3-(N-Acetylcystein-S-yl)acetaminophen

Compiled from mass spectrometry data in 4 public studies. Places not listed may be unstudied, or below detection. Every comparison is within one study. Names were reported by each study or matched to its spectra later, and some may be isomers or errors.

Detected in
- urine (Homo sapiens)	2 studies
- feces (Homo sapiens)	1 study
- blood plasma (Homo sapiens)	1 study